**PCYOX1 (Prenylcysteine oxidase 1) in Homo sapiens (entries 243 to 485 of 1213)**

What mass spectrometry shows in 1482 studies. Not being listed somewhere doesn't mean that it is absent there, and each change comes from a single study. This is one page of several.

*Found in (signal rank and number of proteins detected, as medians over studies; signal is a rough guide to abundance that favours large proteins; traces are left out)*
  left atrial appendage — no. 560 of 2200 (1 study)
  skin — no. 540 of 2000 (13 studies, middle half 410 to 650)
  gastric tumor stroma — no. 480 of 1500 (1 study)
  decidua — no. 530 of 1900 (1 study)
  trophectoderm stem cells — no. 670 of 3000 (1 study)
  iPSC-derived neuronal cells — no. 1100 of 7600 (1 study)
  small airway — no. 630 of 2600 (1 study)
  colon submucosa/wall — no. 670 of 3000 (1 study)
  endothelial colony forming cells — no. 1100 of 8300 (1 study)
  Ewing sarcoma cells — no. 1100 of 7300 (1 study)
  HepaRG cells — no. 580 of 2200 (3 studies, 500 to 700)
  dentate gyrus — no. 860 of 4900 (1 study)
  iPSC-derived cardiac cells — no. 1000 of 6800 (1 study)
  cerebral cortex — no. 920 of 5500 (5 studies, 670 to 1400)
  iPSC-derived midbrain progenitor cells — no. 1000 of 6700 (1 study)
  aortic smooth muscle cells — no. 900 of 5300 (1 study)
  PEO1 cells — no. 990 of 6300 (1 study)
  heart left ventricle — no. 700 of 3100 (5 studies, 480 to 1100)
  neural progenitor cells — no. 1100 of 7300 (3 studies, 930 to 1300)
  SW480 cells — no. 1000 of 6900 (7 studies, 720 to 2100)
  appendix — no. 560 of 2000 (1 study)
  breast tumor — no. 760 of 3700 (8 studies, middle half 570 to 990)
  olfactory mucosa — no. 730 of 3300 (1 study)
  brainstem — no. 800 of 4000 (1 study)
  gingival fibroblasts (Homo sapiens with Human alphaherpesvirus 1) — no. 920 of 5200 (1 study)
  kidney endothelial cells — no. 1200 of 8500 (1 study)
  thrombus — no. 620 of 2300 (1 study)
  colorectal cancer organoids — no. 870 of 4600 (4 studies, 440 to 1600)
  HFFF2 cells (Homo sapiens with Human betaherpesvirus 5) — no. 1100 of 6800 (1 study)
  mature scar — no. 480 of 1400 (1 study)
  rectal cancer — no. 820 of 4000 (1 study)
  skeletal muscle organoids — no. 390 of 920 (1 study)
  prefrontal cortex — no. 920 of 5000 (2 studies, 900 to 930)
  gastric tumor tissue — no. 500 of 1500 (1 study)
  trigeminal ganglion — no. 620 of 2300 (1 study)
  skin fibroblasts — no. 800 of 3800 (9 studies, middle half 440 to 840)
  lung adenocarcinoma cells — no. 1100 of 7100 (2 studies, 560 to 1600)
  Calu-3 cells (Homo sapiens with Severe acute respiratory syndrome coronavirus 2) — no. 1100 of 7400 (4 studies, 770 to 1400)
  epidermis — no. 560 of 1900 (5 studies, 250 to 840)
  glioblastoma cells — no. 930 of 5000 (6 studies, 650 to 1800)
  SK-MEL-28 cells — no. 1100 of 7000 (2 studies, 950 to 1200)
  epidermal keratinocytes — no. 710 of 2900 (3 studies, 200 to 890)
  KGN cells — no. 840 of 4100 (3 studies, 660 to 1700)
  neural stem cells — no. 1200 of 8400 (2 studies, 1000 to 1400)
  cultured cancer cells — no. 1200 of 8300 (1 study)
  jejunal mucosa — no. 1100 of 6400 (1 study)
  Huh7 cells (Homo sapiens with Dengue virus) — no. 570 of 1800 (1 study)
  LGG275 astrocytoma cells — no. 970 of 5300 (1 study)
  choroid plexus organoids — no. 1100 of 6300 (1 study)
  pancreatic tumor — no. 950 of 5100 (4 studies, 700 to 1100)
  iPSC-derived cardiomyocytes — no. 910 of 4600 (8 studies, middle half 560 to 1200)
  bladder cancer cell lines — no. 930 of 4900 (1 study)
  RT-112 cells — no. 680 of 2600 (1 study)
  KM12C cells — no. 1100 of 6800 (1 study)
  SKOV3-IP1 cells — no. 1100 of 6300 (1 study)
  PC-3 cells — no. 1000 of 5800 (10 studies, middle half 840 to 1300)
  double-positive cells — no. 1000 of 5800 (1 study)
  liver metastasis — no. 1100 of 7000 (1 study)
  Hep3B2.1-7 cells — no. 1100 of 6600 (1 study)
  gastric cancer cell lines — no. 1200 of 7500 (1 study)
  OVCAR-3 cells — no. 1300 of 8700 (2 studies, 1100 to 1400)
  type 2 skeletal muscle fibers — no. 590 of 1900 (1 study)
  cerebellum — no. 830 of 3700 (5 studies, 350 to 1300)
  astrocytes — no. 940 of 4800 (2 studies, 360 to 1500)
  OE19 cells — no. 780 of 3200 (1 study)
  endothelial cells — no. 710 of 2700 (2 studies, 600 to 810)
  Huh7 cells — no. 1100 of 6900 (13 studies, middle half 660 to 1300)
  NCI-H1568 cells — no. 1200 of 7200 (1 study)
  microglia — no. 1200 of 7200 (1 study)
  pericytes (Homo sapiens with Human immunodeficiency virus 1 with Severe acute respiratory syndrome coronavirus 2) — no. 1100 of 6500 (1 study)
  foreskin fibroblasts — no. 760 of 3000 (3 studies, 300 to 1200)
  A549 cells (Homo sapiens with Simian adenovirus Y25 with Severe acute respiratory syndrome coronavirus 2) — no. 1100 of 6400 (1 study)
  lung — no. 790 of 3200 (10 studies, middle half 460 to 980)
  HUVEC — no. 1100 of 6300 (6 studies, 730 to 1800)
  prostate cancer cells — no. 1200 of 7100 (3 studies, 880 to 1900)
  vestibular schwannoma — no. 320 of 530 (1 study)
  aortic endothelial cells — no. 1100 of 6100 (2 studies, 1000 to 1200)
  occipital cortex — no. 880 of 3800 (1 study)
  NCI-H23 cells — no. 1100 of 6100 (2 studies, 630 to 1600)
  pluripotent stem cells — no. 1100 of 5600 (1 study)
  RD cells — no. 1300 of 7700 (2 studies, 940 to 1600)
  H4 neuroglioma cells — no. 840 of 3500 (1 study)
  hTERT-BJ-5ta fibroblasts — no. 690 of 2300 (1 study)
  exocrine pancreas — no. 1100 of 5800 (2 studies, 640 to 1600)
  hESC-derived organoids — no. 1200 of 7200 (1 study)
  brain endothelial cells — no. 1300 of 8500 (1 study)
  endometrium — no. 910 of 4000 (1 study)
  pancreatic tumor epithelium — no. 820 of 3200 (1 study)
  jejunal enterocytes — no. 1100 of 6200 (1 study)
  DKFZ-BT40 cells — no. 1100 of 5600 (1 study)
  giant cell tumor of bone cells — no. 1200 of 7000 (1 study)
  2102Ep cells — no. 820 of 3200 (1 study)
  dental pulp stem cells — no. 960 of 4400 (1 study)
  stratum corneum — no. 870 of 3500 (1 study)
  fibroblastic foci — no. 660 of 2000 (2 studies, 630 to 680)
  adipose-derived stem cells — no. 820 of 3100 (1 study)
  type 1 skeletal muscle fibers — no. 640 of 1900 (1 study)
  vertebra — no. 1100 of 5700 (1 study)
  transplanted colon organoids — no. 1000 of 4700 (1 study)
  CaOV3 cells — no. 1100 of 5000 (1 study)
  blastocyst — no. 1100 of 5800 (1 study)
  right atrium — no. 1100 of 5200 (2 studies, 930 to 1200)
  breast lobules — no. 450 of 900 (1 study)
  OE33 cells — no. 1000 of 4600 (2 studies, 720 to 1300)
  SCC13 cells — no. 980 of 4400 (1 study)
  LNCaP cells — no. 1200 of 6000 (7 studies, 860 to 1900)
  sonicate fluid — no. 780 of 2700 (1 study)
  bronchial epithelial cells (Homo sapiens with Severe acute respiratory syndrome-related coronavirus) — no. 1100 of 5400 (1 study)
  peripheral blood AML blasts — no. 1100 of 5500 (1 study)
  exocrine pancreas parenchyma — no. 740 of 2500 (1 study)
  NCI-H2030 cells — no. 1100 of 5600 (2 studies, 1000 to 1200)
  glomerulus — no. 640 of 1800 (4 studies, 390 to 760)
  testis — no. 940 of 3900 (2 studies, 630 to 1200)
  arterial media — no. 390 of 670 (1 study)
  dental pulp — no. 440 of 870 (1 study)
  nasal epithelium ALI culture (Homo sapiens with Severe acute respiratory syndrome coronavirus 2) — no. 1000 of 4300 (1 study)
  parietal cortex — no. 920 of 3700 (1 study)
  HFFF-TERT fibroblasts (Homo sapiens with Human betaherpesvirus 5) — no. 1300 of 7000 (2 studies, 1000 to 1500)
  SK-N-SH cells — no. 880 of 3300 (1 study)
  D283 Med cells — no. 1500 of 9600 (1 study)
  bronchoalveolar lavage fluid — no. 870 of 3200 (2 studies, 600 to 1100)
  A549 cells (Homo sapiens with Influenza B virus) — no. 1100 of 5300 (1 study)
  MDA-MB-415 cells — no. 970 of 4000 (1 study)
  ovarian carcinoma — no. 1000 of 4400 (1 study)
  bone marrow mesenchymal stem cells — no. 970 of 4000 (3 studies, 830 to 1100)
  Huh7 cells (Homo sapiens with Poliovirus) — no. 650 of 1800 (1 study)
  trophectoderm-like cells — no. 1400 of 8600 (1 study)
  frontal cortex — no. 930 of 3700 (5 studies, 700 to 1800)
  BEAS-2B cells — no. 1100 of 5200 (2 studies)
  Merkel cell carcinoma xenograft tumor (Homo sapiens with Mus musculus) — no. 1600 of 11000 (1 study)
  pelvis bone marrow — no. 1100 of 5500 (1 study)
  granulosa cells — no. 980 of 4000 (4 studies, 930 to 1000)
  neural stem cell spheroids — no. 800 of 2600 (1 study)
  nasal epithelium ALI culture — no. 1000 of 4300 (1 study)
  kidney tubules — no. 1100 of 5000 (1 study)
  MDA-MB-468 cells — no. 1200 of 5600 (5 studies, 880 to 1600)
  SW1990 cells — no. 1300 of 7000 (1 study)
  colon — no. 1000 of 4300 (8 studies, middle half 700 to 1300)
  OECM-1 cells — no. 1300 of 6700 (1 study)
  A549-ACE2 cells — no. 1200 of 5700 (3 studies, 690 to 2600)
  N/TERT keratinocytes — no. 1100 of 4700 (1 study)
  drain fluid — no. 600 of 1500 (1 study)
  MIA PaCa-2 cells — no. 1200 of 6100 (9 studies, middle half 1200 to 1900)
  olfactory bulb — no. 870 of 3000 (2 studies, 860 to 880)
  coronary artery endothelial cells — no. 990 of 3900 (4 studies, 440 to 1800)
  KM12L4a cells — no. 1200 of 5600 (1 study)
  U251 cells — no. 1200 of 5400 (3 studies, 750 to 1200)
  BxPC-3 cells — no. 920 of 3300 (3 studies, 920 to 1500)
  prostate — no. 800 of 2500 (3 studies, 270 to 1000)
  tear fluid — no. 890 of 3100 (4 studies, 720 to 1900)
  bronchial epithelial cells (Homo sapiens with Severe acute respiratory syndrome coronavirus 2) — no. 1200 of 5400 (1 study)
  bronchial epithelial cells — no. 1100 of 4600 (2 studies, 1000 to 1100)
  LS1034 cells — no. 1400 of 7900 (1 study)
  HFF-1 cells — no. 1100 of 4700 (4 studies, 600 to 1200)
  myoblasts (Homo sapiens with Zika virus) — no. 920 of 3300 (1 study)
  neuroepithelial stem cells — no. 920 of 3200 (1 study)
  Ewing sarcoma xenograft tumors (Homo sapiens with Mus musculus) — no. 1200 of 5600 (1 study)
  VCaP cells — no. 1300 of 6300 (2 studies, 970 to 1600)
  MCF-7 cells — no. 1100 of 4600 (32 studies, middle half 850 to 1400)
  C-28/I2 cells — no. 1000 of 3800 (1 study)
  SK-OV-3 cells — no. 1100 of 4800 (3 studies, 830 to 1400)
  A549-ACE2 cells (Homo sapiens with Severe acute respiratory syndrome-related coronavirus) — no. 1200 of 5700 (1 study)
  SK-N-SH cells (Homo sapiens with Japanese encephalitis virus) — no. 920 of 3200 (1 study)
  HLE-B3 cells — no. 1100 of 4600 (1 study)
  iPSC-derived astrocytes (Homo sapiens with JC polyomavirus) — no. 1400 of 7600 (1 study)
  Ishikawa cells — no. 1200 of 5400 (2 studies, 1100 to 1300)
  substantia nigra — no. 930 of 3200 (4 studies, 620 to 1100)
  SK-N-SH cells (Homo sapiens with West Nile virus) — no. 930 of 3200 (1 study)
  A549-ACE2 cells (Homo sapiens with Severe acute respiratory syndrome coronavirus 2) — no. 1200 of 5700 (3 studies, 810 to 2600)
  fibroblasts (Homo sapiens with Murine respirovirus) — no. 1400 of 7300 (1 study)
  embryonic stem cells — no. 1400 of 7100 (6 studies, 990 to 1900)
  MFM223 and MDA-MB-231 cells — no. 1400 of 6900 (1 study)
  iPSC-derived macrophages — no. 1100 of 4500 (4 studies, 510 to 2100)
  SW48 cells — no. 970 of 3400 (1 study)
  EA.hy926 cells — no. 1500 of 7900 (2 studies, 1100 to 1900)
  451Lu cells — no. 1100 of 4000 (1 study)
  inner limiting membrane — no. 440 of 670 (1 study)
  Huh7 cells (Homo sapiens with Zika virus) — no. 720 of 1800 (1 study)
  sperm — no. 950 of 3200 (8 studies, middle half 570 to 1100)
  myoblasts — no. 880 of 2700 (2 studies, 870 to 880)
  KM12SM cells — no. 1400 of 6700 (1 study)
  293T cells — no. 1200 of 5400 (2 studies, 1000 to 1400)
  peripheral blood leukemia cells — no. 1300 of 5600 (3 studies, 1200 to 1500)
  colon mucosa — no. 1000 of 3700 (4 studies, 920 to 1100)
  lymph node perfusate — no. 660 of 1500 (1 study)
  cardiac organoids — no. 1200 of 5200 (2 studies, 1200 to 1300)
  skin-derived mast cells — no. 1100 of 4100 (1 study)
  BT-474 cells — no. 1300 of 6100 (3 studies, 620 to 3300)
  KURAMOCHI cells — no. 1200 of 5100 (1 study)
  ERα-CALUX cells — no. 1200 of 4700 (1 study)
  SNU-387 cells — no. 1400 of 6300 (2 studies, 1300 to 1400)
  UPMM2 cells — no. 950 of 3000 (1 study)
  pericytes (Homo sapiens with Severe acute respiratory syndrome coronavirus 2) — no. 1400 of 6500 (1 study)
  AC16 cells — no. 1400 of 6500 (2 studies, 1200 to 1600)
  IMR-90 cells — no. 1500 of 7500 (1 study)
  entorhinal cortex — no. 1200 of 4800 (1 study)
  differentiated neural progenitor cells — no. 1300 of 5900 (1 study)
  NALM-6 cells — no. 1600 of 8100 (1 study)
  mesenchymal stem cells — no. 1200 of 4800 (4 studies, 170 to 3600)
  NCI-H1975 cells — no. 1300 of 5500 (2 studies, 1100 to 1500)
  SK-HEP-1 cells — no. 1100 of 3600 (1 study)
  H441 cells — no. 1500 of 7600 (3 studies, 520 to 1800)
  HFFF-TERT fibroblasts (Homo sapiens with human cytomegalovirus) — no. 1400 of 5800 (1 study)
  pancreatic stroma — no. 800 of 2000 (1 study)
  BT12 cells — no. 860 of 2400 (1 study)
  OMM2.3 cells — no. 1000 of 3300 (1 study)
  germinal vesicle oocytes — no. 1400 of 6000 (1 study)
  esophagus — no. 1000 of 3400 (5 studies, 270 to 1300)
  COR-L24 cells — no. 1700 of 8500 (1 study)
  neural retina — no. 510 of 810 (1 study)
  cortical plate — no. 910 of 2600 (1 study)
  GSC456 glioblastoma stem cells — no. 1500 of 7000 (1 study)
  medulla oblongata — no. 970 of 2900 (1 study)
  melanoma — no. 1500 of 7300 (3 studies, 1100 to 2200)
  DLD-1 cells — no. 1200 of 4200 (8 studies, middle half 1100 to 1300)
  Hs 578T cells — no. 1400 of 5600 (2 studies, 800 to 1900)
  induced pluripotent stem cells — no. 1600 of 7200 (19 studies, middle half 1300 to 1800)
  HPNE cells — no. 1300 of 4900 (1 study)
  2-cell embryo — no. 1400 of 6100 (1 study)
  THP-1 macrophages — no. 1300 of 4800 (8 studies, middle half 1100 to 1600)
  Mast97 cells — no. 1700 of 8700 (1 study)
  U-87 MG cells — no. 1300 of 5200 (4 studies, 990 to 1700)
  keratinocytes — no. 1200 of 4100 (6 studies, 770 to 1600)
  RERF-LC-KJ cells — no. 1100 of 3300 (1 study)
  HEK293 Flp-In cells — no. 1700 of 8400 (1 study)
  HFF-1 cells (Homo sapiens with Monkeypox virus) — no. 1000 of 3000 (1 study)
  NCI-H292 cells — no. 840 of 2000 (1 study)
  U2OS cells — no. 1300 of 5000 (19 studies, middle half 820 to 1400)
  glioblastoma stem cells — no. 1000 of 2900 (2 studies, 580 to 1400)
  umbilical vein endothelial cells — no. 1400 of 5600 (4 studies, 1000 to 2100)
  gastric tumor tissue immune cells — no. 750 of 1600 (1 study)
  embryo — no. 650 of 1200 (1 study)
  THP-1 cells (Homo sapiens with Semliki Forest virus) — no. 1300 of 4900 (1 study)
  SH-SY5Y cells — no. 1600 of 7300 (14 studies, middle half 1500 to 2000)
  RCC4 cells — no. 1500 of 6300 (1 study)
  maternal-fetal contact region — no. 660 of 1200 (1 study)
  teratoma — no. 1100 of 3400 (1 study)
  colorectal tumor — no. 1200 of 4000 (5 studies, 780 to 1600)
  gingival epithelial cells — no. 650 of 1100 (1 study)
  myotubes — no. 970 of 2500 (3 studies, 680 to 1000)
  kidney organoids — no. 1200 of 3800 (2 studies, 560 to 1800)
  mural thrombus — no. 800 of 1700 (1 study)
  monocyte-derived macrophages — no. 1400 of 5000 (8 studies, middle half 1100 to 1700)